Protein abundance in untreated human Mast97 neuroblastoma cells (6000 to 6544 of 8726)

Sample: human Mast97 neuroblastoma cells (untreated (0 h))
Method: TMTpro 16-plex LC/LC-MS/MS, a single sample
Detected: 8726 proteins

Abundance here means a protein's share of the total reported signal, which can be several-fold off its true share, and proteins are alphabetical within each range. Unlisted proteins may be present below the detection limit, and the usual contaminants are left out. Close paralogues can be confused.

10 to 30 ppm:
A0A0G2R4E5 MLL4/GPS2 fusion protein
ABAT 4-aminobutyrate aminotransferase, mitochondrial
ABCC10 ATP-binding cassette sub-family C member 10
ACBD5 Acyl-CoA-binding domain-containing protein 5
ACSF2 Medium-chain acyl-CoA ligase ACSF2, mitochondrial
ACTR10 Actin-related protein 10
ADARB1 Double-stranded RNA-specific editase 1
ADCK5 Uncharacterized aarF domain-containing protein kinase 5
ADI1 Acireductone dioxygenase
AGAP1 Arf-GAP with GTPase, ANK repeat and PH domain-containing protein 1
AGO3 Protein argonaute-3
AGPAT4 1-acyl-sn-glycerol-3-phosphate acyltransferase delta
AHNAK2 Protein AHNAK2
ALG10 Dol-P-Glc:Glc(2)Man(9)GlcNAc(2)-PP-Dol alpha-1,2-glucosyltransferase
ALKBH1 Nucleic acid dioxygenase ALKBH1
AMER1 APC membrane recruitment protein 1
ANKRD54 Ankyrin repeat domain-containing protein 54
ANO8 Anoctamin-8
ANXA1 Annexin A1
ARHGAP11A Rho GTPase-activating protein 11A
ARHGAP29 Rho GTPase-activating protein 29
ARHGEF10 Rho guanine nucleotide exchange factor 10
ARHGEF6 Rho guanine nucleotide exchange factor 6
ARL6 ADP-ribosylation factor-like protein 6
ARMC3 Armadillo repeat-containing protein 3
ARMH3 Armadillo-like helical domain-containing protein 3
ASH1L Histone-lysine N-methyltransferase ASH1L
ASRGL1_62105449_84aa
ATAD2B ATPase family AAA domain-containing protein 2B
ATPAF1 ATP synthase mitochondrial F1 complex assembly factor 1
B4DIS5 cDNA FLJ50076, highly similar to Liprin-alpha-4
B4DNX8 cDNA FLJ60744, moderately similar to B-cell lymphoma 9 protein
B4DSA7 cDNA FLJ60847, highly similar to Homo sapiens denticleless homolog (DTL), mRNA
B4E0A1 Toll-like receptor 9
B4GALNT4 N-acetyl-beta-glucosaminyl-glycoprotein 4-beta-N-acetylgalactosaminyltransferase 1
B8XCX8 EPC1/ASXL2b fusion protein
BAD Bcl2-associated agonist of cell death
BCL10 B-cell lymphoma/leukemia 10
BIN3 Bridging integrator 3
BLOC1S6 Biogenesis of lysosome-related organelles complex 1 subunit 6
BMPR1A Bone morphogenetic protein receptor type-1A
BRMS1L Breast cancer metastasis-suppressor 1-like protein
BTBD10 BTB/POZ domain-containing protein 10
BUD13 BUD13 homolog
C15orf39 Uncharacterized protein C15orf39
C2CD2L Phospholipid transfer protein C2CD2L
CAMLG Guided entry of tail-anchored proteins factor CAMLG
CASP2 Caspase-2
CASTOR2 Cytosolic arginine sensor for mTORC1 subunit 2
CBARP Voltage-dependent calcium channel beta subunit-associated regulatory protein
CBFA2T2 Protein CBFA2T2
CBR4 3-oxoacyl-[acyl-carrier-protein] reductase
CC2D1B Coiled-coil and C2 domain-containing protein 1B
CCDC117 Coiled-coil domain-containing protein 117
CCDC127 Coiled-coil domain-containing protein 127
CCDC174 Coiled-coil domain-containing protein 174
CCDC59 Thyroid transcription factor 1-associated protein 26
CCPG1 Cell cycle progression protein 1
CECR2 Chromatin remodeling regulator CECR2
CELF3 CUGBP Elav-like family member 3
CEP104 Centrosomal protein of 104 kDa
CEP162 Centrosomal protein of 162 kDa
CEP70 Centrosomal protein of 70 kDa
CEP83 Centrosomal protein of 83 kDa
CFAP20 Cilia- and flagella-associated protein 20
CGREF1 Cell growth regulator with EF hand domain protein 1
CHN2 Beta-chimaerin
CHSY1 Chondroitin sulfate synthase 1
CKMT2 Creatine kinase S-type, mitochondrial
CLCN4 H(+)/Cl(-) exchange transporter 4
CLCN5 H(+)/Cl(-) exchange transporter 5
CMIP C-Maf-inducing protein
CMTR2 Cap-specific mRNA (nucleoside-2'-O-)-methyltransferase 2
CNKSR2 Connector enhancer of kinase suppressor of ras 2
CNNM1 Metal transporter CNNM1
CNNM2 Metal transporter CNNM2
CNNM4 Metal transporter CNNM4
COL1A1 Collagen alpha-1(I) chain
COL3A1 Collagen alpha-1(III) chain
COMMD9 COMM domain-containing protein 9
COQ8B Atypical kinase COQ8B, mitochondrial
CPLX3 Complexin-3
CPNE8 Copine-8
CRAT Carnitine O-acetyltransferase
CROT Peroxisomal carnitine O-octanoyltransferase
CRTAC1 Cartilage acidic protein 1
CRTC3 CREB-regulated transcription coactivator 3
CSRP2 Cysteine and glycine-rich protein 2
CTNNAL1 Alpha-catulin
CYGB Cytoglobin
CYRIA CYFIP-related Rac1 interactor A
CYTH2 Cytohesin-2
D2HGDH D-2-hydroxyglutarate dehydrogenase, mitochondrial
DAPK1 Death-associated protein kinase 1
DCAF10 DDB1- and CUL4-associated factor 10
DCLRE1A DNA cross-link repair 1A protein
DCP1B mRNA-decapping enzyme 1B
DCTD Deoxycytidylate deaminase
DDR2 Discoidin domain-containing receptor 2
DEF6 Differentially expressed in FDCP 6 homolog
DENND2A DENN domain-containing protein 2A
DEPDC1 DEP domain-containing protein 1A
DGKB Diacylglycerol kinase beta
DHRS13 Dehydrogenase/reductase SDR family member 13
DHRS4 Dehydrogenase/reductase SDR family member 4
DHX35 Probable ATP-dependent RNA helicase DHX35
DIRAS2 GTP-binding protein Di-Ras2
DLX5 Homeobox protein DLX-5
DNAAF2 Protein kintoun
DNAH11 Dynein axonemal heavy chain 11
DNAH9 Dynein axonemal heavy chain 9
DPY30 Protein dpy-30 homolog
DTNBP1 Dysbindin
DVL3 Segment polarity protein dishevelled homolog DVL-3
EAF1 ELL-associated factor 1
EFHC1 EF-hand domain-containing protein 1
EFNB1 Ephrin-B1
EFS Embryonal Fyn-associated substrate
ENOX1 Ecto-NOX disulfide-thiol exchanger 1
EPHA6 Ephrin type-A receptor 6
EPHX2 Bifunctional epoxide hydrolase 2
ERCC1 DNA excision repair protein ERCC-1
ERICH1 Glutamate-rich protein 1
ETAA1 Ewing's tumor-associated antigen 1
EXO1 Exonuclease 1
EXOG Nuclease EXOG, mitochondrial
FAAP100 Fanconi anemia core complex-associated protein 100
FAHD1 Oxaloacetate tautomerase FAHD1, mitochondrial
FAIM Fas apoptotic inhibitory molecule 1
FAM193B Protein FAM193B
FAM241B Protein FAM241B
FBXL19 F-box/LRR-repeat protein 19
FBXO17 F-box only protein 17
FBXW8 F-box/WD repeat-containing protein 8
FCHSD2 F-BAR and double SH3 domains protein 2
FER Tyrosine-protein kinase Fer
FEV Protein FEV
FLYWCH2 FLYWCH family member 2
FNDC3B Fibronectin type III domain-containing protein 3B
FOSL2 Fos-related antigen 2
FOXJ2 Forkhead box protein J2
FOXO3 Forkhead box protein O3
FPGS Folylpolyglutamate synthase, mitochondrial
GABRA5 Gamma-aminobutyric acid receptor subunit alpha-5
GABRB3 Gamma-aminobutyric acid receptor subunit beta-3
GATM Glycine amidinotransferase, mitochondrial
GBA2 Non-lysosomal glucosylceramidase
GEN1 Flap endonuclease GEN homolog 1
GID8 Glucose-induced degradation protein 8 homolog
GLA Alpha-galactosidase A
GLIPR2 Golgi-associated plant pathogenesis-related protein 1
GNG2 Guanine nucleotide-binding protein G(I)/G(S)/G(O) subunit gamma-2
GNG3 Guanine nucleotide-binding protein G(I)/G(S)/G(O) subunit gamma-3
GNPDA2 Glucosamine-6-phosphate deaminase 2
GOLGA7 Golgin subfamily A member 7
GOLPH3L Golgi phosphoprotein 3-like
GPATCH2L G patch domain-containing protein 2-like
GPN1 GPN-loop GTPase 1
GRID1 Glutamate receptor ionotropic, delta-1
GRK5 G protein-coupled receptor kinase 5
GRK6 G protein-coupled receptor kinase 6
GRN Progranulin
GSDME Gasdermin-E
GSTT2B Glutathione S-transferase theta-2B
GUSB Beta-glucuronidase
HEATR6 HEAT repeat-containing protein 6
HJURP Holliday junction recognition protein
HMGN5 High mobility group nucleosome-binding domain-containing protein 5
HSPA12A Heat shock 70 kDa protein 12A
HYI Putative hydroxypyruvate isomerase
IBTK Inhibitor of Bruton tyrosine kinase
IFT20 Intraflagellar transport protein 20 homolog
IGF1R Insulin-like growth factor 1 receptor
IGSF9B Protein turtle homolog B
INIP SOSS complex subunit C
INPP1 Inositol polyphosphate 1-phosphatase
INPP5K Inositol polyphosphate 5-phosphatase K
INTS14 Integrator complex subunit 14
IPMK Inositol polyphosphate multikinase
IRF3 Interferon regulatory factor 3
ISCA1 Iron-sulfur cluster assembly 1 homolog, mitochondrial
JAK1 Tyrosine-protein kinase JAK1
JAKMIP3 Janus kinase and microtubule-interacting protein 3
JMJD6 Bifunctional arginine demethylase and lysyl-hydroxylase JMJD6
JPH1 Junctophilin-1
JUN Transcription factor Jun
KANSL3 KAT8 regulatory NSL complex subunit 3
KAT5 Histone acetyltransferase KAT5
KCTD2 BTB/POZ domain-containing protein KCTD2
KDM6B Lysine-specific demethylase 6B
KHNYN Protein KHNYN
KIAA0323 KIAA0323, isoform CRA_a
KIF26B Kinesin-like protein KIF26B
KLHL20 Kelch-like protein 20
KLHL25 Kelch-like protein 25
KMT2E Inactive histone-lysine N-methyltransferase 2E
KMT5C Histone-lysine N-methyltransferase KMT5C
KRI1_10676674_96aa
LAMP5 Lysosome-associated membrane glycoprotein 5
LAYN Layilin
LGALS8 Galectin-8
LIFR Leukemia inhibitory factor receptor
LIMK1 LIM domain kinase 1
LRRC1 Leucine-rich repeat-containing protein 1
M6PR Cation-dependent mannose-6-phosphate receptor
MAGEF1 Melanoma-associated antigen F1
MAP2K7 Dual specificity mitogen-activated protein kinase kinase 7
MAP3K13 Mitogen-activated protein kinase kinase kinase 13
MAP3K21 Mitogen-activated protein kinase kinase kinase 21
MAPK7 Mitogen-activated protein kinase 7
MAPKBP1 Mitogen-activated protein kinase-binding protein 1
MBTD1 MBT domain-containing protein 1
MEAK7 MTOR-associated protein MEAK7
MECP2 Methyl-CpG-binding protein 2
MED20 Mediator of RNA polymerase II transcription subunit 20
MED29 Mediator of RNA polymerase II transcription subunit 29
MEF2D Myocyte-specific enhancer factor 2D
MEIS2 Homeobox protein Meis2
MGAT5 Alpha-1,6-mannosylglycoprotein 6-beta-N-acetylglucosaminyltransferase A
MIF4GD MIF4G domain-containing protein
MLF2 Myeloid leukemia factor 2
MLST8 Target of rapamycin complex subunit LST8
MMAA Methylmalonic aciduria type A protein, mitochondrial
MOCS3 Adenylyltransferase and sulfurtransferase MOCS3
MON1B Vacuolar fusion protein MON1 homolog B
MRPL30 Large ribosomal subunit protein uL30m
MSANTD4 Myb/SANT-like DNA-binding domain-containing protein 4
MSRA Mitochondrial peptide methionine sulfoxide reductase
MTARC1 Mitochondrial amidoxime-reducing component 1
MTERF2 Transcription termination factor 2, mitochondrial
MTG2 Mitochondrial ribosome-associated GTPase 2
MTHFSD Methenyltetrahydrofolate synthase domain-containing protein
MTMR14 Phosphatidylinositol-3,5-bisphosphate 3-phosphatase MTMR14
MTMR6 Phosphatidylinositol-3,5-bisphosphate 3-phosphatase MTMR6
MTMR7 Phosphatidylinositol-3-phosphate phosphatase MTMR7
MTX2 Metaxin-2
MYCBP c-Myc-binding protein
MYSM1 Deubiquitinase MYSM1
NAPRT Nicotinate phosphoribosyltransferase
NBR1 Next to BRCA1 gene 1 protein
NDRG4 Protein NDRG4
NDUFAF5 Arginine-hydroxylase NDUFAF5, mitochondrial
NDUFB8 NADH dehydrogenase [ubiquinone] 1 beta subcomplex subunit 8, mitochondrial
NFAT5 Nuclear factor of activated T-cells 5
NFKB1 Nuclear factor NF-kappa-B p105 subunit
NLGN2 Neuroligin-2
NMRAL1 NmrA-like family domain-containing protein 1
NOP16 Nucleolar protein 16
NOP9 Nucleolar protein 9
NPC1 NPC intracellular cholesterol transporter 1
NPIPB2 Nuclear pore complex-interacting protein family member B2
NR2C1 Nuclear receptor subfamily 2 group C member 1
NRDE2 Nuclear exosome regulator NRDE2
NSMAF Protein FAN
NSMCE1 Non-structural maintenance of chromosomes element 1 homolog
NUBP2 Cytosolic Fe-S cluster assembly factor NUBP2
OBSCN Obscurin
OSGEP tRNA N6-adenosine threonylcarbamoyltransferase
PAK4 Serine/threonine-protein kinase PAK 4
PANK1 Pantothenate kinase 1
PARG Poly(ADP-ribose) glycohydrolase
PARP10 Protein mono-ADP-ribosyltransferase PARP10
PBLD Phenazine biosynthesis-like domain-containing protein
PBXIP1 Pre-B-cell leukemia transcription factor-interacting protein 1
PCDH1 Protocadherin-1
PCDHGC4 Protocadherin gamma-C4
PCOLCE Procollagen C-endopeptidase enhancer 1
PDCD7 Programmed cell death protein 7
PDE10A cAMP and cAMP-inhibited cGMP 3',5'-cyclic phosphodiesterase 10A
PDE2A cGMP-dependent 3',5'-cyclic phosphodiesterase
PDE4DIP Myomegalin
PDLIM7 PDZ and LIM domain protein 7
PEX14 Peroxisomal membrane protein PEX14
PEX16 Peroxisomal membrane protein PEX16
PIAS3 E3 SUMO-protein ligase PIAS3
PIGG GPI ethanolamine phosphate transferase 2, catalytic subunit
PIGW Glucosaminyl-phosphatidylinositol-acyltransferase PIGW
PLEKHA5 Pleckstrin homology domain-containing family A member 5
PLEKHA7 Pleckstrin homology domain-containing family A member 7
PLEKHG4 Puratrophin-1
PLEKHM2 Pleckstrin homology domain-containing family M member 2
PLXNC1 Plexin-C1
PMF1 Polyamine-modulated factor 1
POC1B POC1 centriolar protein homolog B
POFUT2 GDP-fucose protein O-fucosyltransferase 2
POLR1F DNA-directed RNA polymerase I subunit RPA43
POLR1G DNA-directed RNA polymerase I subunit RPA34
POLR3H DNA-directed RNA polymerase III subunit RPC8
PPL Periplakin
PPP2R3C Serine/threonine-protein phosphatase 2A regulatory subunit B'' subunit gamma
PPP2R5A Serine/threonine-protein phosphatase 2A 56 kDa regulatory subunit alpha isoform
PRDM15 PR domain zinc finger protein 15
PRUNE2 Protein prune homolog 2
PTPRS Receptor-type tyrosine-protein phosphatase S
PXK PX domain-containing protein kinase-like protein
Q59HE8 SEC14-like protein 1
QPCTL Glutaminyl-peptide cyclotransferase-like protein
RAB11FIP1 Rab11 family-interacting protein 1
RAB27B Ras-related protein Rab-27B
RAD51B DNA repair protein RAD51 homolog 2
RALGAPA2 Ral GTPase-activating protein subunit alpha-2
RANBP10 Ran-binding protein 10
RASA3 Ras GTPase-activating protein 3
RASA4 Ras GTPase-activating protein 4
RASGRF1 Ras-specific guanine nucleotide-releasing factor 1
RASSF10 Ras association domain-containing protein 10
RASSF2 Ras association domain-containing protein 2
RET Proto-oncogene tyrosine-protein kinase receptor Ret
RFX3 Transcription factor RFX3
RGS19 Regulator of G-protein signaling 19
RHOB Rho-related GTP-binding protein RhoB
RHOT1 Mitochondrial Rho GTPase 1
RIMBP2 RIMS-binding protein 2
RNASEH1 Ribonuclease H1
RNF181 E3 ubiquitin-protein ligase RNF181
RNF25 E3 ubiquitin-protein ligase RNF25
RPAP2 Putative RNA polymerase II subunit B1 CTD phosphatase RPAP2
RPIA Ribose-5-phosphate isomerase
RPS6KA4_64126746_752aa
RPS6KA5 Ribosomal protein S6 kinase alpha-5
RTKN2 Rhotekin-2
RUNDC3A RUN domain-containing protein 3A
SALL2 Sal-like protein 2
SAMD4B Protein Smaug homolog 2
SAP30L Histone deacetylase complex subunit SAP30L
SCRN2 Secernin-2
SDF2 Stromal cell-derived factor 2
SDK1 Protein sidekick-1
SEC14L1 SEC14-like protein 1
SF3B5 Splicing factor 3B subunit 5
SH2D4A SH2 domain-containing protein 4A
SH3GL3 Endophilin-A3
SH3KBP1 SH3 domain-containing kinase-binding protein 1
SHPK Sedoheptulokinase
SIPA1 Signal-induced proliferation-associated protein 1
SIX6 Homeobox protein SIX6
SLC12A7 Solute carrier family 12 member 7
SLC12A9 Solute carrier family 12 member 9
SLC25A51 Mitochondrial nicotinamide adenine dinucleotide transporter SLC25A51
SLC39A11 Zinc transporter ZIP11
SLITRK5 SLIT and NTRK-like protein 5
SMG5 Nonsense-mediated mRNA decay factor SMG5
SNAP23 Synaptosomal-associated protein 23
SNAPC1 snRNA-activating protein complex subunit 1
SNAPC4 snRNA-activating protein complex subunit 4
SNIP1 Smad nuclear-interacting protein 1
SNRNP27 U4/U6.U5 small nuclear ribonucleoprotein 27 kDa protein
SNX29 Sorting nexin-29
SORT1 Sortilin
SRP19 Signal recognition particle 19 kDa protein
SRR Serine racemase
SSR1 Translocon-associated protein subunit alpha
SSX2IP Afadin- and alpha-actinin-binding protein
ST7 Suppressor of tumorigenicity 7 protein
STAMBP STAM-binding protein
STX17 Syntaxin-17
STX8 Syntaxin-8
SYNE1 Nesprin-1
SYNGAP1 Ras/Rap GTPase-activating protein SynGAP
TAF1C TATA box-binding protein-associated factor RNA polymerase I subunit C
TAF5L TAF5-like RNA polymerase II p300/CBP-associated factor-associated factor 65 kDa subunit 5L
TANK TRAF family member-associated NF-kappa-B activator
TBC1D20 TBC1 domain family member 20
TBC1D22B TBC1 domain family member 22B
TBC1D25 TBC1 domain family member 25
TBC1D9 TBC1 domain family member 9
TBCCD1 TBCC domain-containing protein 1
TFAP2A Transcription factor AP-2-alpha
TFB1M Dimethyladenosine transferase 1, mitochondrial
TICRR Treslin
TIMM10B Mitochondrial import inner membrane translocase subunit Tim10 B
TIMM17B Mitochondrial import inner membrane translocase subunit Tim17-B
TIMMDC1 Complex I assembly factor TIMMDC1, mitochondrial
TMEM126B Complex I assembly factor TMEM126B, mitochondrial
TMIGD2 Transmembrane and immunoglobulin domain-containing protein 2
TMPPE Transmembrane protein with metallophosphoesterase domain
TPGS1 Tubulin polyglutamylase complex subunit 1
TRAF3IP1 TRAF3-interacting protein 1
TRAF6 TNF receptor-associated factor 6
TRAPPC6A Trafficking protein particle complex subunit 6A
TRIM29 Tripartite motif-containing protein 29
TRIOBP TRIO and F-actin-binding protein
TRIP6 Thyroid receptor-interacting protein 6
TRPM7 Transient receptor potential cation channel subfamily M member 7
TTC19 Tetratricopeptide repeat protein 19, mitochondrial
TTC3 E3 ubiquitin-protein ligase TTC3
TTC7B Tetratricopeptide repeat protein 7B
TUBGCP5 Gamma-tubulin complex component 5
TUBGCP6 Gamma-tubulin complex component 6
TYK2 Non-receptor tyrosine-protein kinase TYK2
TYW3 tRNA wybutosine-synthesizing protein 3 homolog
UBE2D3 Ubiquitin-conjugating enzyme E2 D3
UHRF2 E3 ubiquitin-protein ligase UHRF2
UNC5B_72972586_997aa
USF2 Upstream stimulatory factor 2
USP20 Ubiquitin carboxyl-terminal hydrolase 20
USP28 Ubiquitin carboxyl-terminal hydrolase 28
USP37 Ubiquitin carboxyl-terminal hydrolase 37
VAMP3 Vesicle-associated membrane protein 3
VARS2 Valine--tRNA ligase, mitochondrial
VEZF1 Vascular endothelial zinc finger 1
VLDLR Very low-density lipoprotein receptor
VPS11 Vacuolar protein sorting-associated protein 11 homolog
VPS13D Intermembrane lipid transfer protein VPS13D
VPS37B Vacuolar protein sorting-associated protein 37B
WDR25 WD repeat-containing protein 25
WDR37 WD repeat-containing protein 37
WDR73 Integrator complex assembly factor WDR73
XIAP E3 ubiquitin-protein ligase XIAP
YDJC Carbohydrate deacetylase
ZBTB34 Zinc finger and BTB domain-containing protein 34
ZBTB39 Zinc finger and BTB domain-containing protein 39
ZDHHC5 Palmitoyltransferase ZDHHC5
ZFP36L2 mRNA decay activator protein ZFP36L2
ZFP90 Zinc finger protein 90 homolog
ZMAT4 Zinc finger matrin-type protein 4
ZNF217 Zinc finger protein 217
ZNF286A Zinc finger protein 286A
ZNF320 Zinc finger protein 320
ZNF423 Zinc finger protein 423
ZNF518B Zinc finger protein 518B
ZNF594 Zinc finger protein 594
ZNF625 Zinc finger protein 625
ZNF771 Zinc finger protein 771
ZNF777 Zinc finger protein 777
ZSCAN29 Zinc finger and SCAN domain-containing protein 29
ZSCAN30 Zinc finger and SCAN domain-containing protein 30
ZSWIM9 Uncharacterized protein ZSWIM9
ZYG11B Protein zyg-11 homolog B
ZZZ3 ZZ-type zinc finger-containing protein 3

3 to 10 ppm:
A0A4D5RA86 Annexin
ABL2 Tyrosine-protein kinase ABL2
ADA Adenosine deaminase
ADCY3 Adenylate cyclase type 3
AFAP1 Actin filament-associated protein 1
AGTPBP1 Cytosolic carboxypeptidase 1
AK5 Adenylate kinase isoenzyme 5
AMIGO1 Amphoterin-induced protein 1
ARMCX5 Armadillo repeat-containing X-linked protein 5
ASCC2 Activating signal cointegrator 1 complex subunit 2
ATG13 Autophagy-related protein 13
ATG9A Autophagy-related protein 9A
B3KQ86 cDNA FLJ33098 fis, clone TRACH2000780, highly similar to Parathyroid hormone-responsiveB1 gene protein
B3KUH3 cDNA FLJ39896 fis, clone SPLEN2016972
BBC3 Bcl-2-binding component 3, isoforms 1/2
BMP2K BMP-2-inducible protein kinase
BRWD1 Bromodomain and WD repeat-containing protein 1
CCDC77 Coiled-coil domain-containing protein 77
CDC45 Cell division control protein 45 homolog
CDK18 Cyclin-dependent kinase 18
CDK8 Cyclin-dependent kinase 8
CENPM Centromere protein M
CFAP410 Cilia- and flagella-associated protein 410
CHPT1_102091507_450aa
COL6A3 Collagen alpha-3(VI) chain
DCAF4 DDB1- and CUL4-associated factor 4
EPB41L3 Band 4.1-like protein 3
ESCO1 N-acetyltransferase ESCO1
FCHSD1 F-BAR and double SH3 domains protein 1
FIS1 Mitochondrial fission 1 protein
FRAS1 Extracellular matrix organizing protein FRAS1
FRMD5 FERM domain-containing protein 5
FUCA1 Tissue alpha-L-fucosidase
GASK1B Golgi-associated kinase 1B
GPAM Glycerol-3-phosphate acyltransferase 1, mitochondrial
GTF2H1 General transcription factor IIH subunit 1
GTPBP8 GTP-binding protein 8
HAUS7 HAUS augmin-like complex subunit 7
HLA-A HLA class I histocompatibility antigen, A alpha chain
HPCA Neuron-specific calcium-binding protein hippocalcin
IGFBPL1 Insulin-like growth factor-binding protein-like 1
INTS6L Integrator complex subunit 6-like
KDM4E Lysine-specific demethylase 4E
KLHL22 Kelch-like protein 22
LZTR1 Leucine-zipper-like transcriptional regulator 1
MAML3 Mastermind-like protein 3
MED24 Mediator of RNA polymerase II transcription subunit 24
MOB2 MOB kinase activator 2
MSL3 MSL complex subunit 3
MTFMT Methionyl-tRNA formyltransferase, mitochondrial
MTFR2 Mitochondrial fission regulator 2
MYH3 Myosin-3
NBEAL1 Neurobeachin-like protein 1
NCR3LG1 Natural cytotoxicity triggering receptor 3 ligand 1
NEDD4 E3 ubiquitin-protein ligase NEDD4
NEK4 Serine/threonine-protein kinase Nek4
NGLY1 Peptide-N(4)-(N-acetyl-beta-glucosaminyl)asparagine amidase
NLGN4X Neuroligin-4, X-linked
NYNRIN Protein NYNRIN
ORC1 Origin recognition complex subunit 1
OSBPL5 Oxysterol-binding protein-related protein 5
OXNAD1 Oxidoreductase NAD-binding domain-containing protein 1
PARD6A Partitioning defective 6 homolog alpha
PBX1 Pre-B-cell leukemia transcription factor 1
PCNX1 Pecanex-like protein 1
PDXP Chronophin
PI4K2B Phosphatidylinositol 4-kinase type 2-beta
PIK3CA Phosphatidylinositol 4,5-bisphosphate 3-kinase catalytic subunit alpha isoform
PKIG cAMP-dependent protein kinase inhibitor gamma
PLCD3 1-phosphatidylinositol 4,5-bisphosphate phosphodiesterase delta-3
PLCL1 Inactive phospholipase C-like protein 1
POMT1 Protein O-mannosyl-transferase 1
PPM1F Protein phosphatase 1F
PPP1R14B Protein phosphatase 1, regulatory (Inhibitor) subunit 14B, isoform CRA_a
PREB Guanine nucleotide-exchange factor SEC12
PREX1 Phosphatidylinositol 3,4,5-trisphosphate-dependent Rac exchanger 1 protein
PTPRF Receptor-type tyrosine-protein phosphatase F
RAD51D DNA repair protein RAD51 homolog 4
RBM7 RNA-binding protein 7
RGS10 Regulator of G-protein signaling 10
RIMS2 Regulating synaptic membrane exocytosis protein 2
RIMS3 Regulating synaptic membrane exocytosis protein 3
RPE Ribulose-phosphate 3-epimerase
RPS19BP1 Active regulator of SIRT1
RUSC1 AP-4 complex accessory subunit RUSC1
RWDD1 RWD domain-containing protein 1
RXRA Retinoic acid receptor RXR-alpha
SCAP Sterol regulatory element-binding protein cleavage-activating protein
SFXN5 Sideroflexin-5
SGSM3 Small G protein signaling modulator 3
SIGLEC1 Sialoadhesin
SINHCAF SIN3-HDAC complex-associated factor
SIPA1L1 Signal-induced proliferation-associated 1-like protein 1
SLIT2 Slit homolog 2 protein
SPRY4 Protein sprouty homolog 4
SUMF2 Inactive C-alpha-formylglycine-generating enzyme 2
SYNE3 Nesprin-3
TMEM70 Transmembrane protein 70, mitochondrial
TOX2 TOX high mobility group box family member 2
TRIM11 E3 ubiquitin-protein ligase TRIM11
TSPYL4 Testis-specific Y-encoded-like protein 4
TUBE1 Tubulin epsilon chain
UBTD2 Ubiquitin domain-containing protein 2
USP33 Ubiquitin carboxyl-terminal hydrolase 33
USP38 Ubiquitin carboxyl-terminal hydrolase 38
USP40 Ubiquitin carboxyl-terminal hydrolase 40
WDR17 WD repeat-containing protein 17
ZBTB48 Zinc finger and BTB domain-containing protein 48
ZFP64 Zinc finger protein 64
ZKSCAN1_99621129_200aa
ZNF12 Zinc finger protein 12
ZNF131 Zinc finger protein 131
ZNF3 Zinc finger protein 3
ZNF35 Zinc finger protein 35
ZNFX1 NFX1-type zinc finger-containing protein 1